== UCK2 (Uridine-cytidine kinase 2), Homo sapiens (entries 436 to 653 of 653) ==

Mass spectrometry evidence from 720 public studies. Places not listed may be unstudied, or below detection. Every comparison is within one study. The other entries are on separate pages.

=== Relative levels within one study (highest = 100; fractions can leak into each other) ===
  embryonic stem cells 100, foreskin fibroblasts 81, embryoid bodies 57
  MM6 cells 100, PL-21 cells 100, Mono-Mac-6 cells 87, U-937 cells 86, down to SET-2 cells 24
  SH-4 cells 100, G-361 cells 70, SK-MEL-1 cells 69, A375 cells 62, down to SK-MEL-3 cells 44
  MOLT-14 cells 100, TANOUE cells 97, A3 cells 90, Jurkat cells 89, down to COG-LL-355h cells 23
  HEK293T cells 100, HCT116 cells 77, RPE1 cells 50, U2OS cells 40
  HLF cells 100, HLE cells 88, PH5CH hepatocytes 82, HuH-1 cells 65, down to Huh7 cells 21
  SK-MEL-147 cells 100, BLM cells 93, NCI-H1975 cells 64, Jurkat cells 58, down to MCF7 cells 17
  K562 cells 100, MCF7 cells 81, RKO cells 75, U2OS cells 61, down to GAMG cells 10
  PH5CM-LTb1 cells 100, PH5CH-LTm cells 100, HLF cells 95, HLE cells 84, down to Huh7 cells 20
  JHOC-5 cells 100, ES-2 cells 99, A2780 cells 90, NIH:OVCAR-3 cells 70, down to KURAMOCHI cells 26
  fractions of neural stem cells: cytosol 100, whole 85, nucleus 22

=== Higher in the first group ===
  human 22Rv1 prostate cancer cells vs human RWPE-1 benign prostate epithelial cells; 22Rv1 prostate cancer cells vs benign RWPE-1 cells, both in MEM: 1.9-fold (n=3)
  primary B cells isolated from human peripheral blood and cultured; EBV infection (2 days) vs uninfected: 5.8-fold (n=3)
  primary B cells isolated from human peripheral blood and cultured; EBV infection (4 days) vs uninfected: 4.4-fold (n=3)
  primary B cells isolated from human peripheral blood and cultured; EBV infection (7 days) vs uninfected: 3.5-fold (n=3)
  primary B cells isolated from human peripheral blood and cultured; EBV infection (14 days) vs uninfected: 2.7-fold (n=3)
  primary B cells isolated from human peripheral blood and cultured; EBV infection (28 days) vs uninfected: 2.6-fold (n=3)
  human BT-549 breast cancer cells vs human MCF-10A breast epithelial cells; BT-549 triple-negative breast cancer cells vs non-tumorigenic MCF-10A cells: 8.6-fold (n=9)
  human Caco-2 cells; TNFa-mix vs untreated: 1.5-fold (n=6)
  human Caki-1 clear cell renal carcinoma cells; ERRα shRNA knockdown vs control shRNA: 1.6-fold (n=3)
  human Calu-3 cells; SARS-CoV-2 infection (24 h) vs mock: 1.3-fold (n=3)
  primary chronic lymphocytic leukemia B cells from peripheral blood of patients, cultured ex vivo; 48 h after BCR stimulation vs before stimulation: quantified only in 48 h (n=6)
  primary chronic lymphocytic leukemia B cells from peripheral blood of patients, cultured ex vivo; 96 h after BCR stimulation vs before stimulation: quantified only in 96 h (n=6)
  laser-microdissected epithelial cells from human fallopian tube lesions and high-grade serous carcinoma; invasive carcinoma vs FOXJ1-negative epithelium: 1.6-fold (n=6)
  human HCT116 colorectal cancer cells; BRG1 knockout after 8 months vs early time point: 1.7-fold (n=2)
  crude chromatin fraction of human HEK293 cells; heat shock vs control: 3.4-fold (n=3)
  crude chromatin fraction of human HEK293 cells; heat shock followed by recovery vs control: 3.1-fold (n=3)
  human HEK293T cells; MG132 vs DMSO in complete medium: 3-fold (n=4)
  human HEK293T cells; MG132 vs DMSO in cysteine-free medium: 4.1-fold (n=4)
  human HT-1080 cells; NCGC-6782 (1 µM, 24 h) vs DMSO: 1.7-fold (n=4)
  human induced pluripotent stem cells 201B7 vs human dermal fibroblasts HDF1388 in culture; iPSC 201B7 vs parental dermal fibroblasts: 2-fold (n=3)
  human K029A melanoma cells; chronic BRAF-inhibitor resistant vs parental, both DMSO-treated: 1.4-fold (n=3)
  human K029A melanoma cells; pitavastatin plus GGPP vs pitavastatin alone, in BRAF-inhibitor resistant cells: 1.4-fold (n=3)
  early-stage non-small cell lung cancer tumours; squamous cell carcinoma vs adenocarcinoma: 1.5-fold (n=32)
  early-stage non-small cell lung cancer tumours; large cell carcinoma vs adenocarcinoma: 1.5-fold (n=22)
  early-stage non-small cell lung cancer tumours; large cell neuroendocrine carcinoma vs adenocarcinoma: 1.6-fold (n=10)
  human LX2 hepatic stellate cells; TGFb vs serum-free medium alone: 2.3-fold (n=3)
  human LX-2 hepatic stellate cell line lysates; TGF-β1 vs untreated: 2.6-fold (n=6)
  conditioned medium of human LX-2 hepatic stellate cell line; TGF-β1 vs untreated: 2.2-fold (n=4)
  IL-2 expanded human MAIT cells isolated from blood and cultured; stimulation (anti-CD3/CD28, IL-12, IL-18, 18 h) vs IL-2 only: 2.9-fold (n=4)
  human MDA-MB-231 breast cancer cells vs human MCF-10A breast epithelial cells; MDA-MB-231 triple-negative breast cancer cells vs non-tumorigenic MCF-10A cells: 14-fold (n=9)
  primary human myotubes differentiated in culture from skeletal muscle myoblasts in serum-free medium; day 10 vs day 1 of differentiation, without IGF1: 1.6-fold (n=4)
  primary human myotubes differentiated in culture from skeletal muscle myoblasts in serum-free medium; day 10 vs day 1 of differentiation, with IGF1: 1.6-fold (n=4)
  human PC-3 prostate cancer cells; long-term zinc treatment vs untreated: 1.6-fold (n=3)
  human induced pluripotent stem cell-derived retinal pigment epithelium monolayers; 12 h after enzymatic dissociation vs undissociated monolayer: 2.1-fold (n=3)
  human induced pluripotent stem cell-derived retinal pigment epithelium monolayers; 48 h after enzymatic dissociation vs undissociated monolayer: 1.5-fold (n=3)
  human SK-N-BE2 neuroblastoma cells; VZV infection (48 h) vs uninfected: 1.6-fold (n=12)
  in vitro stimulated primary human T cells; chronic vs acute stimulation at day 8: 1.9-fold (n=3)
  human U251 glioblastoma cells under continuous temozolomide treatment; temozolomide for 21 days vs untreated: 1.6-fold (n=5)
  human UM-Chor1 chordoma cells expressing Cas9; TBXT-inhibiting DARPin D4 vs control DARPin E3_5, both with non-targeting sgRNA: 1.9-fold (n=3)
  human UM-Chor1 chordoma cells expressing Cas9; TBXT-inhibiting DARPin D4 vs control DARPin E3_5, both with IGFBP3 knockout: 1.6-fold (n=3)

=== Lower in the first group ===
  human 1BR3-hTERT immortalized fibroblasts; 6 Gy irradiation (48 h) vs untreated, in PBRM1 knockout cells: 2.2-fold (n=2)
  human A375 melanoma cells; vemurafenib (24 h) vs untreated: 3.4-fold (n=3)
  human A431 epidermoid carcinoma cells; gefitinib (48 h) vs untreated, both with control siRNA: 1.6-fold (n=3)
  human A431 epidermoid carcinoma cells; gefitinib (48 h) vs untreated, both with BCL6 siRNA: 1.4-fold (n=3)
  human A549 cells; PR8 wild-type influenza A virus infection vs mock: 1.8-fold (n=6)
  human A549 cells; PR8 virus with NS1 F103/M106 infection vs mock: 2-fold (n=6)
  human A549 lung adenocarcinoma cells pre-treated with interferon alpha; RTCB knockout vs non-targeting control, both pre-treated with interferon alpha: 1.8-fold (n=4)
  human A549 lung adenocarcinoma cells; dexamethasone (1 µM, 48 h) vs untreated: 1.8-fold (n=4)
  human A549 lung carcinoma cells; 4 Gy ionizing radiation vs unirradiated, both PRDX6 knockdown: 1.8-fold (n=3)
  10-week cortical organoids differentiated from human induced pluripotent stem cells vs human induced pluripotent stem cells (UCLiOO017-A-1 line); cortical organoids (IDMA medium) vs undifferentiated iPSCs: 4.3-fold (n=3)
  10-week cortical organoids differentiated from human induced pluripotent stem cells vs human induced pluripotent stem cells (UCLiOO017-A-1 line); cortical organoids (BrainPhys medium) vs undifferentiated iPSCs: 2.7-fold (n=3)
  human cultured cell line; 17-AAG vs DMSO, in CHIP knockout cells: 2-fold (n=3)
  cultured human cells (FamC set); Torin vs DMSO: 1.4-fold (n=4)
  human neural stem cells differentiated in culture for 14 days vs human neural stem cells in culture; 14 days of differentiation (PBS) vs undifferentiated: 1.9-fold (n=3)
  embryoid bodies differentiated from human hi12 iPSCs vs human hi12 induced pluripotent stem cells; embryoid bodies vs iPSCs: 1.4-fold (n=3)
  embryoid bodies differentiated from human H9 embryonic stem cells vs human H9 embryonic stem cells; embryoid body differentiation vs undifferentiated stem cells: 1.7-fold (n=3)
  embryoid bodies differentiated from human HS980 embryonic stem cells vs human HS980 embryonic stem cells; embryoid body differentiation vs undifferentiated stem cells: 1.8-fold (n=3)
  FACS-sorted erythroid cells from in vitro differentiation of human CD34+ hematopoietic stem and progenitor cells; polychromatophilic stage vs late basophilic stage: 1.8-fold (n=4)
  FACS-sorted erythroid cells from in vitro differentiation of human CD34+ hematopoietic stem and progenitor cells; orthochromatic stage vs polychromatophilic stage: 2.4-fold (n=4)
  human EW-22 Ewing sarcoma cells with doxycycline-inducible EWSR1-FLI1 shRNA; doxycycline-induced EWSR1-FLI1 knockdown vs untreated: 1.6-fold (n=3)
  human GSC456 glioblastoma stem cells; YRDC knockdown vs control knockdown, both in high threonine medium: 1.4-fold (n=4)
  human HCC827 lung adenocarcinoma cells; gefitinib-resistant HCC827/GR vs parental HCC827: 2.8-fold (n=3)
  human HCT116 colorectal cancer cells; miR-195-5p mimic vs negative control mimic: 1.9-fold (n=3)
  human HCT116 colorectal cancer cells; miR-497-5p mimic vs negative control mimic: 1.5-fold (n=3)
  human HCT116 colorectal cancer cells; CSC-enriched spheroids in serum-free 3D culture vs adherent parental cells in serum-containing medium: 1.9-fold (n=3)
  human HEK293 cells; MRPS27 knockout vs wild type: 3.7-fold (n=4)
  human HEK293 cells; MRPS31 knockout vs wild type: 2.8-fold (n=4)
  human HEK293 cells; BI03058451 (1 µM, 24 h) vs DMSO: 1.4-fold (n=3)
  human HEK293 cells; cycloheximide (100 µg/ml, 24 h) vs DMSO: 1.4-fold (n=3)
  human HEK293 cells; CC-885 (1 µM, 24 h) vs DMSO: 1.4-fold (n=3)
  human HEK293T cells; chronic heat stress 39 °C for 1 day vs 37 °C, Hsp90α knockout: 1.8-fold (n=3)
  human HEK293T cells; chronic heat stress 39 °C for 4 days vs 37 °C, Hsp90α knockout: 1.6-fold (n=3)
  human HEK293T cells; chronic heat stress 39 °C for 1 day vs 37 °C, Hsp90β knockout: 1.8-fold (n=3)
  human HEK293T cells; chronic heat stress 39 °C for 4 days vs 37 °C, Hsp90β knockout: 1.7-fold (n=3)
  human HEK293T cells; cPDS vs untreated: 1.6-fold (n=5)
  human HEK293T cells; DMAC1 knockout vs wild type: 1.8-fold (n=3)
  human hematopoietic stem cells cultured ex vivo; day 11 vs day 7 of culture: 3.7-fold (n=4)
  human HepG2 cells; simvastatin (25 µM, 48 h) vs vehicle control: quantified only in control (n=3, technical repeats)
  human HFFF-TERT telomerase-immortalised foreskin fibroblasts; MVA infection (18 h) vs mock-infected: 1.4-fold (n=2)
  human HFFF-TERT telomerase-immortalised foreskin fibroblasts; MVA infection with cytosine arabinoside (18 h) vs mock-infected: 1.4-fold (n=2)
  immortalized human gingival keratinocyte HGEK-16 cells; HK83 Δhcp vs wild-type HK83, both with A. actinomycetemcomitans JP2: 1.8-fold (n=6)
  human HL-60 acute myeloid leukemia cells; venetoclax-azacitidine resistant subline vs parental: 2.2-fold (n=4)
  human HL-60 clone 15 cells; sodium butyrate (0.5 mM, 5 days) vs undifferentiated: 2-fold (n=4)
  human HMC3 microglial cells; narciclasine (24 h) vs DMSO: 1.5-fold (n=3)
  human HMC3 microglial cells; Torin2 (24 h) vs DMSO: 1.6-fold (n=3)
  human HT-1080 fibrosarcoma cells; miR-940 overexpression vs control pre-miR transfection: 2.4-fold (n=4)
  human HT29 colorectal cancer cells; PHD2 and GSTP1 double knockout vs control: 2.2-fold (n=3)
  human hTERT RPE-1 retinal pigment epithelial cells; ionizing radiation-induced senescence vs proliferating cells: 4.9-fold (n=4)
  human Huh7.5 hepatoma cells transduced with lentivirus; Zika virus infection vs mock, in empty-vector control cells: 3.5-fold (n=4)
  human hiPSC-derived Ngn2-induced neurons vs human hiPSCs; Ngn2-induced neurons (18 days) vs hiPSCs: 3.2-fold (n=2)
  H9 human embryonic stem cells differentiating into induced neurons by NGN2 induction; day 1 vs day 0 of neuronal differentiation: 1.5-fold (n=2)
  H9 human embryonic stem cells differentiating into induced neurons by NGN2 induction; day 2 vs day 0 of neuronal differentiation: 2.4-fold (n=2)
  H9 human embryonic stem cells differentiating into induced neurons by NGN2 induction; day 4 vs day 0 of neuronal differentiation: 3-fold (n=2)
  H9 human embryonic stem cells differentiating into induced neurons by NGN2 induction; day 6 vs day 0 of neuronal differentiation: 3.2-fold (n=2); this study has 3 more such comparisons
  human iPSC-derived NGN2-induced glial-free excitatory neurons (igNeurons) differentiated from iPSCs; 9 days of differentiation vs undifferentiated iPSCs: 6-fold (n=3)
  human iPSC-derived NGN2-induced glial-free excitatory neurons (igNeurons) differentiated from iPSCs; day 40 neurons vs undifferentiated iPSCs: 13-fold (n=3)
  human iPSC-derived cells carrying doxycycline-inducible NGN2, cultured feeder-free; day 7 of neuronal induction vs undifferentiated iPSCs: 3.1-fold (n=3)
  human iPSC-derived cells carrying doxycycline-inducible NGN2, cultured feeder-free; day 14 of neuronal induction vs undifferentiated iPSCs: 2.4-fold (n=3)
  human iPSC-derived cardiomyocytes; day 60 vs day 5 of maturation, wild type: 6-fold (n=3)
  human iPSC-derived cardiomyocytes; day 60 vs day 5 of maturation, cTnC D65A mutant: 4.7-fold (n=3)
  human induced pluripotent stem cells differentiated into keratinocytes in culture; day 17 of differentiation vs day 0: 2.4-fold (n=5)
  human KOLF2.1J iPSCs differentiated into neurons in culture; day 3 of neuronal differentiation vs undifferentiated iPSCs: 2.6-fold (n=5)
  human KOLF2.1J iPSCs differentiated into neurons in culture; day 7 of neuronal differentiation vs undifferentiated iPSCs: 4.7-fold (n=5)
  human KOLF2.1J iPSCs differentiated into neurons in culture; day 10 of neuronal differentiation vs undifferentiated iPSCs: 5.5-fold (n=5)
  human KOLF2.1J iPSCs differentiated into neurons in culture; day 14 of neuronal differentiation vs undifferentiated iPSCs: 4.1-fold (n=5); this study has 2 more such comparisons
  human NGN3-inducible iPSC-derived neurons (NGN3m line) differentiated in culture; day 3 vs day 0 of doxycycline-induced NGN3 differentiation: 2.8-fold (n=3)
  human Ff-I01 iPSCs differentiated into hepatocyte-like cells in 2D culture; day 7 of differentiation vs day 0 iPSCs: 1.8-fold (n=3)
  human Ff-I01 iPSCs differentiated into hepatocyte-like cells in 2D culture; day 9 of differentiation vs day 0 iPSCs: 2-fold (n=3)
  human Ff-I01 iPSCs differentiated into hepatocyte-like cells in 2D culture; day 11 of differentiation vs day 0 iPSCs: 2.7-fold (n=3)
  human Ff-I01 iPSCs differentiated into hepatocyte-like cells in 2D culture; day 13 of differentiation vs day 0 iPSCs: 4.7-fold (n=3); this study has 2 more such comparisons
  human K029A melanoma cells; pitavastatin (24 h) vs DMSO, in BRAF-inhibitor resistant cells: 1.6-fold (n=3)
  chronically BRAF-inhibitor adapted human K029A melanoma cells; pitavastatin (24 h) vs DMSO, in LacZ-expressing cells: 1.4-fold (n=3)
  human K562 cells with SNORD127 gene inactivated; PMA vs untreated, in SNORD127-inactivated cells: 1.8-fold (n=3)
  human K562 cells with SNORD91A gene inactivated; PMA vs untreated, in SNORD91A-inactivated cells: 2-fold (n=4)
  immortalized human KM155C25 skeletal muscle satellite cells; differentiation day 1 (24 h) vs proliferating myoblasts (day -1): 1.5-fold (n=3)
  immortalized human KM155C25 skeletal muscle satellite cells; differentiation day 2 (48 h) vs proliferating myoblasts (day -1): 1.3-fold (n=3)
  immortalized human KM155C25 skeletal muscle satellite cells; differentiation day 4 (96 h) vs proliferating myoblasts (day -1): 1.3-fold (n=3)
  human LNCaP cells grown in charcoal-stripped serum medium; 10 nM R1881 vs ethanol vehicle: 1.8-fold (n=3)
  human LNCaP cells; compound T (48 h) vs DMSO: 3.2-fold (n=3)
  human LUHMES cells differentiated towards neurons in culture; day 15 of differentiation vs day 0, wild type: 5.9-fold (n=3)
  human LX2 hepatic stellate cells; A-83-01 vs no inhibitor, both with TGFb: 1.8-fold (n=3)
  human MCF-7 breast cancer cells; 3T3-L1A-derived extracellular vesicles (2 µg/ml, 48 h) vs untreated: 1.6-fold (n=9)
  human MCF7 breast cancer cells; long-term estrogen-deprived (LTED) cells in their own estrogen-free medium vs parental cells in normal medium: 1.7-fold (n=3)
  human MCF7 breast cancer cells; long-term estrogen deprivation vs parental regular medium: 1.7-fold (n=3)
  human MDA-MB-231 breast cancer cells; palbociclib (7 days) vs DMSO, in serum-containing medium: 4.3-fold (n=2)
  human MDA-MB-231 breast cancer cells; palbociclib (7 days) vs DMSO, serum-free medium for the last 24 h: 2.5-fold (n=3)
  human MDA-MB-231 triple-negative breast cancer cells; radioresistant vs parental (radiosensitive): 2.3-fold (n=3)
  human mesenchymal stem cells during induced adipogenic differentiation; day 2 vs day 0 of adipogenic induction, no inhibitor: 2.5-fold (n=3)
  human MHH-ES-1 Ewing sarcoma cells with doxycycline-inducible EWSR1-FLI1 shRNA; doxycycline-induced EWSR1-FLI1 knockdown vs untreated: 1.5-fold (n=3)
  human MIA PaCa-2 pancreatic cancer cells; JPH203 vs untreated: 1.5-fold (n=3)
  human MM.1S multiple myeloma cells; palbociclib (24 h) vs DMSO: 1.4-fold (n=2)
  human MM.1S multiple myeloma cells; YKL-06-102 (24 h) vs DMSO: 1.5-fold (n=2)
  human MO3.13 oligodendroglial cell line; PMA (96 h) vs untreated: 1.5-fold (n=3)
  human MO3.13 oligodendroglial cell line; PMA vs untreated: 1.7-fold (n=3)
  human MOLM-14 acute myeloid leukemia cells; 100 nM crenolanib vs DMSO control: 2-fold (n=3)
  human MOLM-14 acute myeloid leukemia cells; crenolanib plus HPI-1 combination vs DMSO control: 1.6-fold (n=3)
  human NB1 neuroblastoma cells; ALKAL2 with lorlatinib vs ALKAL2 alone, 24 h: 1.8-fold (n=2)
  human NCI-H1944 lung adenocarcinoma cells; IFN-γ (48 h) vs no IFN-γ, both with negative control siRNA: 1.5-fold (n=3)
  human NCI-H1944 lung adenocarcinoma cells; IFN-γ (48 h) vs no IFN-γ, both with PTP4A1 siRNA: 1.4-fold (n=3)
  3D neural stem cell spheroids derived from human SBAD2 iPSCs by neural induction vs human SBAD2 induced pluripotent stem cells; day 21 neural stem cells vs day 0 iPSCs: quantified only in hiPSC D0 (n=5)
  human PANC-1 pancreatic cancer cells; RMC-7977 (168 h) vs DMSO: 1.9-fold (n=3)
  human PaTu-8902 pancreatic cancer cells; 500 nM brequinar (7 days) vs DMSO: 1.4-fold (n=3)
  human PaTu-8988T pancreatic cancer cells; 5 uM brequinar (24 h) vs DMSO: 1.7-fold (n=3)
  human PC3 cells; compound T (48 h) vs DMSO: 3-fold (n=3)
  human RC-K8 lymphoma cell clones; ZNF217 knockout vs wild type: 1.3-fold (n=4)
  human ReNcell neural stem cells differentiated into neurons; day 3 vs day 0 of neuronal induction, 2D culture: 4.1-fold (n=2)
  human ReNcell neural stem cells differentiated into neurons; day 8 vs day 0 of neuronal induction, 2D culture: 3.9-fold (n=2)
  human ReNcell neural stem cells differentiated into neurons; day 18 vs day 0 of neuronal induction, 2D culture: 3-fold (n=2)
  human RPE1 cells arrested in G1 with palbociclib; palbociclib 6 days vs 2 days: 1.5-fold (n=3)
  human RPE1 cells arrested in G1 with palbociclib; enlarged cells vs contact-inhibited cells, both in palbociclib for 6 days: 1.4-fold (n=3)
  human SEM B-cell acute lymphoblastic leukemia cells carrying an auxin-inducible degron on CTCF; CTCF degradation by IAA (48 h) vs untreated: 1.4-fold (n=3)
  human SH-SY5Y neuroblastoma cells; differentiated vs undifferentiated, wild type: 1.9-fold (n=3)
  human SH-SY5Y neuroblastoma cells; FT671 vs DMSO, undifferentiated: 2-fold (n=3)
  human SH-SY5Y neuroblastoma cells; retinoic acid in 10% FBS for 6 days vs undifferentiated: 1.9-fold (n=3)
  human SH-SY5Y neuroblastoma cells; retinoic acid then retinoic acid plus TPA in 10% FBS for 6 days vs undifferentiated: 2.5-fold (n=3)
  human SH-SY5Y neuroblastoma cells; retinoic acid in 3% FBS for 6 days vs undifferentiated: 2.2-fold (n=3)
  human SH-SY5Y neuroblastoma cells; retinoic acid then retinoic acid plus TPA in 3% FBS for 6 days vs undifferentiated: 2.5-fold (n=3)
  human SH-SY5Y neuroblastoma cells; differentiation for 10 days vs undifferentiated, wild type: 2.6-fold (n=3)
  human SK-ES-1 Ewing sarcoma cells with doxycycline-inducible EWSR1-FLI1 shRNA; doxycycline-induced EWSR1-FLI1 knockdown vs untreated: 1.5-fold (n=3)
  human pluripotent stem cells differentiating into cerebral organoids; 8 days vs 0 min of differentiation: 1.3-fold (n=4)
  patient-derived SU-DIPGXIII diffuse midline glioma cells; FB23-2 (8 µM, 24 h) vs DMSO: quantified only in DMSO control (n=3)
  human SUM159 breast cancer cells; MZ1-resistant vs parental: 1.7-fold (n=4)
  human SW1222 colorectal cancer cells; hypoxia vs normoxia, both at pH 7.4: 2.2-fold (n=3)
  human SW1222 colorectal cancer cells; hypoxia vs normoxia, both at pH 6.4: 3.5-fold (n=3)
  human SW1222 colorectal cancer cells; acidic pH 6.4 vs pH 7.4, both in hypoxia: 2.2-fold (n=3)
  human SW620 colorectal cancer cells; oxaliplatin vs untreated, both with OGT knockdown: quantified only in siOGT (n=3)
  human SW620 colorectal adenocarcinoma cells vs human SW480 colorectal adenocarcinoma cells; SW620 vs SW480 cells: 1.7-fold (n=3)
  culture supernatant of human THP-1 cells; TNF plus cycloheximide (24 h) vs before treatment: 4.2-fold (n=4)
  PMA-differentiated human THP-1 macrophages vs human THP-1 cells; PMA-differentiated M0 macrophages vs undifferentiated THP-1 monocytes: 3.1-fold (n=3)
  human naive pluripotent stem cells differentiated in 2D culture toward trophectoderm; 2% DMSO vs N2B27 medium without DMSO: 1.6-fold
  human U1 promonocytic cells latently infected with HIV-1; prostratin vs untreated: 1.6-fold (n=3)
  human U1 promonocytic cells latently infected with HIV-1; DON vs untreated: 1.5-fold (n=3)
  human U1 promonocytic cells latently infected with HIV-1; DON plus prostratin vs untreated: 1.8-fold (n=3)
  human U251 glioblastoma cells under continuous temozolomide treatment; temozolomide for 6 days vs untreated: 1.7-fold (n=5)
  human U937 promonocytic cells; DON vs untreated: 1.4-fold (n=3)
  human U937 promonocytic cells; DON plus prostratin vs untreated: 1.4-fold (n=3)
  human WERI-RB1 retinoblastoma cells; etoposide-resistant WERI-ETOR vs parental WERI-RB1: 2.3-fold (n=5)

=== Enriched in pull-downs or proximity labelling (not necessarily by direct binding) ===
  anti-FLAG pull-downs from human AC16 cardiomyocytes; FLAG-PLIN5 pull-down vs FLAG-β-Gal pull-down: 2.6-fold (n=3)
  anti-GFP pull-downs from human HEK293T cells expressing EGFP-RBM10 vs anti-GFP pull-downs from human HEK293T cells expressing EGFP; EGFP-RBM10 pull-down vs EGFP alone, both untreated: 2.1-fold (n=3)
  streptavidin pull-downs of biotinylated proteins from human HEK293T cells expressing miniTurbo fusions; NRF2 E79Q miniTurbo pull-down vs NLS-miniTurbo control: quantified only in NRF2 E79Q (n=3)
  NME1 pull-downs from human HEK293T cell lysate; oligo-pS94-NME1 bait vs unphosphorylated NME1 bait: quantified only in oligo-pS94-NME1 (n=4, technical repeats)
  Strep-Tactin XT pull-downs from human HEK293T cell lysate; E6AP-Ub conjugate pull-down vs ubiquitin bait pull-down: 6.7-fold (n=3)
  anti-FLAG pull-downs from human HEK293T cells; NUDT5 Y74F-3xFlag pull-down vs untagged control pull-down: 2.1-fold (n=3, technical repeats)
  anti-HA pull-downs from human SH-SY5Y cells stably expressing HA-FLAG-tagged proteins; HA-FLAG-CCNF pull-down vs HA-FLAG-TBC1D7 pull-down: quantified only in CCNF bait (n=3)

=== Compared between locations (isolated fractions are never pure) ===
  Homo sapiens cultured cells; nucleus vs cytoplasm in mock-infected cells: 12-fold lower (n=4)
  Homo sapiens; fibroblasts vs iPSCs: 2.5-fold lower (n=3)
  Homo sapiens HEK293F cells; nuclear fraction vs cytoplasmic fraction: 5.5-fold lower (n=4)
  Homo sapiens; HepG2 cells vs PH5CH hepatocytes: 3.5-fold lower (n=3)
  Homo sapiens; HT-29 cells vs iPSCs: 1.5-fold higher (n=3)
  Homo sapiens; KURAMOCHI vs OVSAHO cells: 1.8-fold lower (n=6)
  Homo sapiens; KURAMOCHI vs NIHOVCAR3 cells: 2.7-fold lower (n=6)
  Homo sapiens; liver sinusoidal endothelial cells vs hepatocytes: 9.4-fold higher (n=3)
  human neural stem cells; nucleus vs whole cell input: 3.4-fold lower (n=4)
  human neural stem cells; nucleus vs cytosol: 4.4-fold lower (n=4)
  Homo sapiens; PC3 vs 22RV1 cells, both vehicle controls in full medium: 2.5-fold lower (n=2)

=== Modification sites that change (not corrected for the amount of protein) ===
  K202 acetylation (Q9BZX2): human HAP1 cells; HDAC3 knockout with catalytically inactive HDAC3 vs wild type: 1.3-fold lower (n=3)
  S254 phosphorylation (Q9BZX2): human A549 cells; HBSS starvation (1 h) vs fed DMEM: 2.9-fold lower (n=6)
  S254 phosphorylation (Q9BZX2): human A549 cells; rapamycin (1 h) vs untreated in DMEM: 5-fold lower (n=6)
  S254 phosphorylation (Q9BZX2): human NCI-H358 lung cancer cells; MRTX1257 (24 h) vs DMSO: 5.3-fold lower (n=4)
  S254 phosphorylation (Q9BZX2): human MIA PaCa-2 pancreatic cancer cells; MRTX1257 (24 h) vs DMSO: 2.1-fold lower (n=4)
  S254 phosphorylation (Q9BZX2): human pluripotent stem cells differentiating into cerebral organoids; 8 days vs 0 min of differentiation: 1.5-fold lower (n=4)
  S254 phosphorylation (Q9BZX2): human SW-480 colorectal adenocarcinoma cells; LB-100 (4 µM, 12 h) vs untreated: 2.7-fold higher (n=4)
  S254 phosphorylation (Q9BZX2): human SW837 colorectal cancer cells; MRTX1257 (24 h) vs DMSO: 3-fold lower (n=4)
  S254 phosphorylation (Q9BZX2): human SW837 colorectal cancer cells; MRTX1257 (72 h) vs DMSO: 2-fold lower (n=4)
  S256 phosphorylation (Q9BZX2): human NCI-H358 lung cancer cells; MRTX1257 (24 h) vs DMSO: 7-fold lower (n=4)
  S256 phosphorylation (Q9BZX2): human pluripotent stem cells differentiating into cerebral organoids; 8 days vs 0 min of differentiation: 1.5-fold lower (n=4)
  T246 phosphorylation (Q9BZX2): human BL-2 Burkitt lymphoma cells; 30 min anti-IgM stimulation vs unstimulated, both with DMSO solvent: 1.4-fold lower (n=2)